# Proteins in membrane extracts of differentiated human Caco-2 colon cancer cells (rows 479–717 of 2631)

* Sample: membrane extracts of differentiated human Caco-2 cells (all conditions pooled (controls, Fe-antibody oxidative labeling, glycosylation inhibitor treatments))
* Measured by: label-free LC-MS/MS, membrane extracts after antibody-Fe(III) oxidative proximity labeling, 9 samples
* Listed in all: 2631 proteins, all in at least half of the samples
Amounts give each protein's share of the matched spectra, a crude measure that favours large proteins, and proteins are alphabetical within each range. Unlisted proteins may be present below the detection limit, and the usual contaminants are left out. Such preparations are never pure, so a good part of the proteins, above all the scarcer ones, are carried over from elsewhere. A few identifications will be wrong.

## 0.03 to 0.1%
* ACAA2 – 3-ketoacyl-CoA thiolase, mitochondrial — usual location: mitochondrion
* ACAD11 – Acyl-CoA dehydrogenase family member 11 — usual location: peroxisome and mitochondrion
* ACTR2 – Actin-related protein 2 — usual location: cytoplasm and cytoskeleton
* AFDN – Afadin — usual location: cell junction and adherens junction
* AIFM1 – Apoptosis-inducing factor 1, mitochondrial — usual location: mitochondrion and cytoplasm
* ALDH5A1 – Succinate-semialdehyde dehydrogenase, mitochondrial — usual location: mitochondrion
* ALDH7A1 – Alpha-aminoadipic semialdehyde dehydrogenase — usual location: cytoplasm and cytosol
* ALG5 – Dolichyl-phosphate beta-glucosyltransferase — usual location: endoplasmic reticulum
* ALPI – Intestinal-type alkaline phosphatase — usual location: cell membrane
* ALYREF – THO complex subunit 4 — usual location: nucleus and cytoplasm
* ANXA11 – Annexin A11 — usual location: cytoplasm and melanosome
* AP1G1 – AP-1 complex subunit gamma-1 — usual location: Golgi and cytoplasmic vesicle
* AP2M1 – AP-2 complex subunit mu — usual location: cell membrane and membrane
* ARF4 – ADP-ribosylation factor 4 — usual location: Golgi and membrane
* ARF6 – ADP-ribosylation factor 6 — usual location: cytoplasm and cytosol
* ARL15 – ADP-ribosylation factor-like protein 15
* ARL6IP1 – ADP-ribosylation factor-like protein 6-interacting protein 1 — usual location: endomembrane system and endoplasmic reticulum
* ARSL – Arylsulfatase L — usual location: Golgi
* ATAD1 – Outer mitochondrial transmembrane helix translocase — usual location: mitochondrion and peroxisome
* ATP5F1D – ATP synthase F(1) complex subunit delta, mitochondrial — usual location: mitochondrion
* ATP5PO – ATP synthase peripheral stalk subunit OSCP, mitochondrial — usual location: mitochondrion
* BPNT2 – Golgi-resident adenosine 3',5'-bisphosphate 3'-phosphatase — usual location: Golgi
* C2orf72 – Uncharacterized protein C2orf72
* CAD – Multifunctional protein CAD — usual location: cytoplasm and nucleus
* CALU – Calumenin — usual location: endoplasmic reticulum and Golgi
* CAND1 – Cullin-associated NEDD8-dissociated protein 1 — usual location: cytoplasm and nucleus
* CAPN5 – Calpain-5
* CASK – Peripheral plasma membrane protein CASK — usual location: nucleus and cytoplasm
* CCDC51 – Mitochondrial potassium channel — usual location: mitochondrion
* CCT4 – T-complex protein 1 subunit delta — usual location: cytoplasm and melanosome
* CCT6A – T-complex protein 1 subunit zeta — usual location: cytoplasm
* CD46 – Membrane cofactor protein — usual location: cytoplasmic vesicle and secretory vesicle
* CDS2 – Phosphatidate cytidylyltransferase 2 — usual location: endoplasmic reticulum
* CEACAM1 – Cell adhesion molecule CEACAM1 — usual location: cell membrane and lateral cell membrane
* CHCHD3 – MICOS complex subunit MIC19 — usual location: mitochondrion and cytoplasm
* CHID1 – Chitinase domain-containing protein 1 — usual location: secreted and lysosome
* CLDN1 – Claudin-1 — usual location: cell junction and tight junction
* CLINT1 – Clathrin interactor 1 — usual location: cytoplasm and perinuclear region
* CNNM3 – Metal transporter CNNM3 — usual location: cell membrane
* CNP – 2',3'-cyclic-nucleotide 3'-phosphodiesterase — usual location: membrane and melanosome
* COMTD1 – Catechol O-methyltransferase domain-containing protein 1 — usual location: membrane
* COPB1 – Coatomer subunit beta — usual location: cytoplasm and Golgi
* COX6A1 – Cytochrome c oxidase subunit 6A1, mitochondrial — usual location: mitochondrion
* COX8A – Cytochrome c oxidase subunit 8A, mitochondrial — usual location: mitochondrion
* CXADR – Coxsackievirus and adenovirus receptor — usual location: cell membrane and basolateral cell membrane
* CYP20A1 – Cytochrome P450 20A1 — usual location: membrane
* CYP27A1 – Sterol 26-hydroxylase, mitochondrial — usual location: mitochondrion
* CYP2W1 – Cytochrome P450 2W1 — usual location: endoplasmic reticulum and cell membrane
* CYP51A1 – Lanosterol 14-alpha demethylase — usual location: endoplasmic reticulum and microsome membrane
* DAD1 – Dolichyl-diphosphooligosaccharide--protein glycosyltransferase subunit DAD1 — usual location: endoplasmic reticulum
* DDX17 – Probable ATP-dependent RNA helicase DDX17 — usual location: nucleus and nucleolus
* DDX39B – Spliceosome RNA helicase DDX39B — usual location: nucleus and cytoplasm
* DDX5 – Probable ATP-dependent RNA helicase DDX5 — usual location: nucleus and nucleolus
* DHCR7 – 7-dehydrocholesterol reductase — usual location: endoplasmic reticulum
* DIAPH1 – Protein diaphanous homolog 1 — usual location: cell membrane and cell projection
* DLD – Dihydrolipoyl dehydrogenase, mitochondrial — usual location: mitochondrion and nucleus
* DNAJC11 – DnaJ homolog subfamily C member 11 — usual location: mitochondrion
* DNAJC19 – Mitochondrial import inner membrane translocase subunit TIM14 — usual location: mitochondrion
* DPAGT1 – UDP-N-acetylglucosamine--dolichyl-phosphate N-acetylglucosaminephosphotransferase — usual location: endoplasmic reticulum
* DSC2 – Desmocollin-2 — usual location: cell membrane and cell junction
* ECH1 – Delta(3,5)-Delta(2,4)-dienoyl-CoA isomerase, mitochondrial — usual location: mitochondrion and peroxisome
* ECHS1 – Enoyl-CoA hydratase, mitochondrial — usual location: mitochondrion
* EEF1G – Elongation factor 1-gamma
* EHHADH – Peroxisomal bifunctional enzyme — usual location: peroxisome
* EIF4A1 – Eukaryotic initiation factor 4A-I — usual location: cytoplasm and perinuclear region
* EIF4G1 – Eukaryotic translation initiation factor 4 gamma 1 — usual location: cytoplasm and nucleus
* EIF4G2 – Eukaryotic translation initiation factor 4 gamma 2
* EPB41L2 – Band 4.1-like protein 2 — usual location: cytoplasm and cytoskeleton
* EPPK1 – Epiplakin — usual location: cytoplasm and cytoskeleton
* ERBB2 – Receptor tyrosine-protein kinase erbB-2 — usual location: cell membrane and cell projection
* ERGIC1 – Endoplasmic reticulum-Golgi intermediate compartment protein 1 — usual location: endoplasmic reticulum and Golgi
* ERO1A – ERO1-like protein alpha — usual location: endoplasmic reticulum and Golgi
* EXOC4 – Exocyst complex component 4 — usual location: midbody and midbody ring
* FAM162A – Protein FAM162A — usual location: mitochondrion
* FAM3C – Protein FAM3C — usual location: secreted and cytoplasmic vesicle
* FCGRT – IgG receptor FcRn large subunit p51 — usual location: cell membrane and endosome membrane
* FH – Fumarate hydratase, mitochondrial — usual location: mitochondrion and cytoplasm
* FKBP8 – Peptidyl-prolyl cis-trans isomerase FKBP8 — usual location: mitochondrion
* FLOT1 – Flotillin-1 — usual location: cell membrane and endosome
* GFPT1 – Glutamine--fructose-6-phosphate aminotransferase [isomerizing] 1
* GNAI3 – Guanine nucleotide-binding protein G(i) subunit alpha-3 — usual location: cytoplasm and cell membrane
* GOLGA5 – Golgin subfamily A member 5 — usual location: Golgi
* GOSR1 – Golgi SNAP receptor complex member 1 — usual location: Golgi
* GPA33 – Cell surface A33 antigen — usual location: membrane
* GUCY2C – Guanylyl cyclase C — usual location: cell membrane and endoplasmic reticulum
* H1-0 – Histone H1.0 — usual location: nucleus and chromosome
* H2AC18 – Histone H2A type 2-A — usual location: nucleus and chromosome
* H3-3A – Histone H3.3 — usual location: nucleus and chromosome
* HM13 – Signal peptide peptidase — usual location: endoplasmic reticulum and membrane
* HNRNPA1 – Heterogeneous nuclear ribonucleoprotein A1 — usual location: nucleus and cytoplasm
* HNRNPC – Heterogeneous nuclear ribonucleoproteins C1/C2 — usual location: nucleus
* HNRNPK – Heterogeneous nuclear ribonucleoprotein K — usual location: cytoplasm and nucleus
* HNRNPL – Heterogeneous nuclear ribonucleoprotein L — usual location: nucleus and nucleoplasm
* HS2ST1 – Heparan sulfate 2-O-sulfotransferase 1 — usual location: Golgi
* HSD17B11 – Estradiol 17-beta-dehydrogenase 11 — usual location: endoplasmic reticulum and lipid droplet
* HSDL2 – Hydroxysteroid dehydrogenase-like protein 2 — usual location: peroxisome and mitochondrion
* HSP90AA1 – Heat shock protein HSP 90-alpha — usual location: nucleus and cytoplasm
* HSPE1 – 10 kDa heat shock protein, mitochondrial — usual location: mitochondrion
* IDH2 – Isocitrate dehydrogenase [NADP], mitochondrial — usual location: mitochondrion
* IER3IP1 – Immediate early response 3-interacting protein 1 — usual location: endoplasmic reticulum
* ILF2 – Interleukin enhancer-binding factor 2 — usual location: nucleus and nucleolus
* IPO5 – Importin-5 — usual location: cytoplasm and nucleus
* ITGA6 – Integrin alpha-6 — usual location: cell membrane
* JAGN1 – Protein jagunal homolog 1 — usual location: endoplasmic reticulum
* KIAA1217 – Sickle tail protein homolog — usual location: cytoplasm and cytoskeleton
* KIAA2013 – Uncharacterized protein KIAA2013 — usual location: membrane
* KRAS – GTPase KRas — usual location: cell membrane and endomembrane system
* LAMTOR1 – Ragulator complex protein LAMTOR1 — usual location: lysosome and late endosome membrane
* LCLAT1 – Lysocardiolipin acyltransferase 1 — usual location: endoplasmic reticulum
* LDHB – L-lactate dehydrogenase B chain — usual location: cytoplasm and mitochondrion
* LNPK – Endoplasmic reticulum junction formation protein lunapark — usual location: endoplasmic reticulum
* MACROH2A1 – Core histone macro-H2A.1 — usual location: nucleus and chromosome
* MAN1A1 – Mannosyl-oligosaccharide 1,2-alpha-mannosidase IA — usual location: Golgi
* MCCC2 – Methylcrotonoyl-CoA carboxylase beta chain, mitochondrial — usual location: mitochondrion
* MCU – Calcium uniporter protein, mitochondrial — usual location: mitochondrion
* MELTF – Melanotransferrin — usual location: cell membrane
* MFN2 – Mitofusin-2 — usual location: mitochondrion
* MGST1 – Microsomal glutathione S-transferase 1 — usual location: endoplasmic reticulum and mitochondrion
* MIA3 – Transport and Golgi organization protein 1 homolog — usual location: endoplasmic reticulum
* MT-CO1 – Cytochrome c oxidase subunit 1 — usual location: mitochondrion
* MTARC2 – Mitochondrial amidoxime reducing component 2 — usual location: mitochondrion and peroxisome
* MTCH1 – Mitochondrial carrier homolog 1 — usual location: mitochondrion
* MTHFD1 – C-1-tetrahydrofolate synthase, cytoplasmic — usual location: cytoplasm
* MYL6 – Myosin light polypeptide 6
* MYO18A – Unconventional myosin-XVIIIa — usual location: Golgi and cytoplasm
* MYO1E – Unconventional myosin-Ie — usual location: cytoplasm and cytoskeleton
* MYO6 – Unconventional myosin-VI — usual location: Golgi and nucleus
* MYO7B – Unconventional myosin-VIIb — usual location: cytoplasm and cytoskeleton
* MYORG – Myogenesis-regulating glycosidase — usual location: nucleus and endoplasmic reticulum
* NAALAD2 – N-acetylated-alpha-linked acidic dipeptidase 2 — usual location: cell membrane
* NCEH1 – Neutral cholesterol ester hydrolase 1 — usual location: cell membrane and microsome
* NCKAP1 – Nck-associated protein 1 — usual location: cell membrane and cell projection
* NCSTN – Nicastrin — usual location: membrane and cytoplasmic vesicle membrane
* NDUFA4 – Cytochrome c oxidase subunit NDUFA4 — usual location: mitochondrion
* NDUFA9 – NADH dehydrogenase [ubiquinone] 1 alpha subcomplex subunit 9, mitochondrial — usual location: mitochondrion
* NIPSNAP1 – Protein NipSnap homolog 1 — usual location: mitochondrion
* NONO – Non-POU domain-containing octamer-binding protein — usual location: nucleus and nucleolus
* NOP56 – Nucleolar protein 56 — usual location: nucleus and nucleolus
* NSDHL – Sterol-4-alpha-carboxylate 3-dehydrogenase, decarboxylating — usual location: endoplasmic reticulum and lipid droplet
* OST4 – Dolichyl-diphosphooligosaccharide--protein glycosyltransferase subunit 4 — usual location: endoplasmic reticulum
* P2RX4 – P2X purinoceptor 4 — usual location: cell membrane and lysosome
* PCBP1 – Poly(rC)-binding protein 1 — usual location: nucleus and cytoplasm
* PDHX – Pyruvate dehydrogenase protein X component, mitochondrial — usual location: mitochondrion
* PDIA5 – Protein disulfide-isomerase A5 — usual location: endoplasmic reticulum
* PI4K2A – Phosphatidylinositol 4-kinase type 2-alpha — usual location: Golgi and membrane raft
* PI4KA – Phosphatidylinositol 4-kinase alpha — usual location: cytoplasm and cell membrane
* PIGK – GPI-anchor transamidase — usual location: endoplasmic reticulum
* PIGT – GPI-anchor transamidase component PIGT — usual location: endoplasmic reticulum
* PLCB3 – 1-phosphatidylinositol 4,5-bisphosphate phosphodiesterase beta-3 — usual location: cytoplasm and membrane
* PLIN3 – Perilipin-3 — usual location: lipid droplet and endosome membrane
* PLS1 – Plastin-1 — usual location: cytoplasm and cell projection
* PMPCA – Mitochondrial-processing peptidase subunit alpha — usual location: mitochondrion
* PNPLA6 – Patatin-like phospholipase domain-containing protein 6 — usual location: endoplasmic reticulum
* PPP1CA – Serine/threonine-protein phosphatase PP1-alpha catalytic subunit — usual location: cytoplasm and nucleus
* PPP2R1A – Serine/threonine-protein phosphatase 2A 65 kDa regulatory subunit A alpha isoform — usual location: cytoplasm and nucleus
* PRODH – Proline dehydrogenase 1, mitochondrial — usual location: mitochondrion
* PTBP1 – Polypyrimidine tract-binding protein 1 — usual location: nucleus
* PTPRF – Receptor-type tyrosine-protein phosphatase F — usual location: membrane
* PVR – Poliovirus receptor — usual location: cell membrane and secreted
* QPCTL – Glutaminyl-peptide cyclotransferase-like protein — usual location: Golgi
* QSOX2 – Sulfhydryl oxidase 2 — usual location: membrane and secreted
* RAB10 – Ras-related protein Rab-10 — usual location: cytoplasmic vesicle membrane and Golgi
* RAB18 – Ras-related protein Rab-18 — usual location: endoplasmic reticulum and Golgi
* RAB21 – Ras-related protein Rab-21 — usual location: endoplasmic reticulum and Golgi
* RAB6A – Ras-related protein Rab-6A — usual location: Golgi and cytoplasmic vesicle
* RAN – GTP-binding nuclear protein Ran — usual location: nucleus and cytoplasm
* RDH11 – Retinol dehydrogenase 11 — usual location: endoplasmic reticulum
* REEP6 – Receptor expression-enhancing protein 6 — usual location: endoplasmic reticulum and cytoplasmic vesicle
* RHOT2 – Mitochondrial Rho GTPase 2 — usual location: mitochondrion
* RPL18 – Large ribosomal subunit protein eL18 — usual location: cytoplasm and cytosol
* RPL24 – Large ribosomal subunit protein eL24 — usual location: cytoplasm
* RPL26 – Large ribosomal subunit protein uL24 — usual location: cytoplasm
* RPL27 – Large ribosomal subunit protein eL27 — usual location: cytoplasm and cytosol
* RPL27A – Large ribosomal subunit protein uL15 — usual location: cytoplasm
* RPL28 – Large ribosomal subunit protein eL28 — usual location: cytoplasm
* RPL32 – Large ribosomal subunit protein eL32 — usual location: cytoplasm
* RPL35A – Large ribosomal subunit protein eL33 — usual location: cytoplasm
* RPLP1 – Large ribosomal subunit protein P1
* RPS13 – Small ribosomal subunit protein uS15 — usual location: cytoplasm and nucleus
* RPS15 – Small ribosomal subunit protein uS19 — usual location: cytoplasm
* RPS15A – Small ribosomal subunit protein uS8 — usual location: cytoplasm and nucleus
* RPS16 – Small ribosomal subunit protein uS9 — usual location: cytoplasm and nucleus
* RPS3 – Small ribosomal subunit protein uS3 — usual location: cytoplasm and nucleus
* RPS3A – Small ribosomal subunit protein eS1 — usual location: cytoplasm and nucleus
* RPS6 – Small ribosomal subunit protein eS6 — usual location: cytoplasm and nucleus
* RPS7 – Small ribosomal subunit protein eS7 — usual location: cytoplasm and cytoskeleton
* RRAS2 – Ras-related protein R-Ras2 — usual location: cell membrane and Golgi
* S100A10 – Protein S100-A10
* S100A14 – Protein S100-A14 — usual location: cytoplasm
* S100A16 – Protein S100-A16 — usual location: nucleus and nucleolus
* SCAMP2 – Secretory carrier-associated membrane protein 2 — usual location: Golgi and recycling endosome membrane
* SCP2 – Sterol carrier protein 2 — usual location: peroxisome and cytoplasm
* SCRIB – Protein scribble homolog — usual location: cell membrane and cell junction
* SEC61B – Protein transport protein Sec61 subunit beta — usual location: endoplasmic reticulum
* SEPTIN7 – Septin-7 — usual location: cytoplasm and chromosome
* SF3B1 – Splicing factor 3B subunit 1 — usual location: nucleus
* SIGMAR1 – Sigma non-opioid intracellular receptor 1 — usual location: nucleus and cytoplasmic vesicle
* SLC19A3 – Thiamine transporter 2 — usual location: membrane
* SLC25A15 – Mitochondrial ornithine transporter 1 — usual location: mitochondrion
* SLC27A3 – Long-chain fatty acid transport protein 3 — usual location: mitochondrion
* SLC2A5 – Solute carrier family 2, facilitated glucose transporter member 5 — usual location: apical cell membrane and cell membrane
* SLC37A4 – Glucose-6-phosphate exchanger SLC37A4 — usual location: endoplasmic reticulum
* SLC50A1 – Sugar transporter SWEET1 — usual location: Golgi and cell membrane
* SLC7A5 – Large neutral amino acids transporter small subunit 1 — usual location: apical cell membrane and cell membrane
* SLCO2B1 – Solute carrier organic anion transporter family member 2B1 — usual location: cell membrane and basal cell membrane
* SMC3 – Structural maintenance of chromosomes protein 3 — usual location: nucleus and chromosome
* SNAP23 – Synaptosomal-associated protein 23 — usual location: cell membrane and synapse
* SNRNP200 – U5 small nuclear ribonucleoprotein 200 kDa helicase — usual location: nucleus
* SPCS2 – Signal peptidase complex subunit 2 — usual location: endoplasmic reticulum
* SPINT1 – Kunitz-type protease inhibitor 1 — usual location: secreted and cytoplasm
* SPTLC2 – Serine palmitoyltransferase 2 — usual location: endoplasmic reticulum
* SRC – Proto-oncogene tyrosine-protein kinase Src — usual location: cell membrane and mitochondrion
* SUCLG1 – Succinate--CoA ligase [ADP/GDP-forming] subunit alpha, mitochondrial — usual location: mitochondrion
* SYPL1 – Synaptophysin-like protein 1 — usual location: cytoplasmic vesicle membrane and melanosome
* TAGLN2 – Transgelin-2
* TCP1 – T-complex protein 1 subunit alpha — usual location: cytoplasm and cytosol
* TIMM50 – Mitochondrial import inner membrane translocase subunit TIM50 — usual location: mitochondrion and nucleus
* TMED4 – Transmembrane emp24 domain-containing protein 4 — usual location: endoplasmic reticulum
* TMED5 – Transmembrane emp24 domain-containing protein 5 — usual location: endoplasmic reticulum and Golgi
* TMEM245 – Transmembrane protein 245 — usual location: membrane
* TMEM258 – Dolichyl-diphosphooligosaccharide--protein glycosyltransferase subunit TMEM258 — usual location: membrane and endoplasmic reticulum
* TMEM30A – Cell cycle control protein 50A — usual location: membrane and cell membrane
* TMEM38B – Trimeric intracellular cation channel type B — usual location: endoplasmic reticulum
* TMEM41B – Transmembrane protein 41B — usual location: endoplasmic reticulum and endomembrane system
* TRAP1 – Heat shock protein 75 kDa, mitochondrial — usual location: mitochondrion
* TST – Thiosulfate sulfurtransferase — usual location: mitochondrion
* UBAC2 – Ubiquitin-associated domain-containing protein 2 — usual location: endoplasmic reticulum
* UGT2A3 – UDP-glucuronosyltransferase 2A3 — usual location: membrane
* UQCRH – Cytochrome b-c1 complex subunit 6, mitochondrial — usual location: mitochondrion
* UQCRQ – Cytochrome b-c1 complex subunit 8 — usual location: mitochondrion
* UTRN – Utrophin — usual location: postsynaptic cell membrane and cytoplasm
* VASP – Vasodilator-stimulated phosphoprotein — usual location: cytoplasm and cytoskeleton
* VAT1 – Synaptic vesicle membrane protein VAT-1 homolog — usual location: cytoplasm and mitochondrion
* VDAC3 – Non-selective voltage-gated ion channel VDAC3 — usual location: mitochondrion and membrane
* VPS35 – Vacuolar protein sorting-associated protein 35 — usual location: cytoplasm and membrane
* XRCC6 – X-ray repair cross-complementing protein 6 — usual location: nucleus and chromosome
* YIF1A – Protein YIF1A — usual location: endoplasmic reticulum and Golgi
* YWHAE – 14-3-3 protein epsilon — usual location: nucleus and cytoplasm
* YWHAG – 14-3-3 protein gamma — usual location: cytoplasm and cytosol